E3 ubiquitin-protein ligase RNF139 (Rnf139) in Mus musculus

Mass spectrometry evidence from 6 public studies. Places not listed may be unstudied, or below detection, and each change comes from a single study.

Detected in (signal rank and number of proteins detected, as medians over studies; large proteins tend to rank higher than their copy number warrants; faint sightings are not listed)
- liver — rank 5100 of 9200 (2 studies, 4200 to 5900)
- embryonic fibroblasts — rank 5300 of 9000 (1 study)
- kidney — rank 5800 of 11000 (1 study)
- testis — rank 5700 of 8400 (1 study)
- brain — rank 7400 of 11000 (1 study)

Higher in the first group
- liver of male C57BL/6 mice; NPLC0393 vs no NPLC0393, both with CCl4: 1.5-fold (n=3)
- macrophages differentiated in culture from mouse Hoxb8 progenitors with M-CSF; LPS (100 ng/ml, 24 h) vs untrained: 2.8-fold (n=4)
- macrophages differentiated in culture from mouse Hoxb8 progenitors with M-CSF; poly(I:C) (10 µg/ml, 24 h) vs untrained: 2.9-fold (n=4)

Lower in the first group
- liver of male C57BL/6 mice; CCl4 vs olive oil control: 1.5-fold (n=3)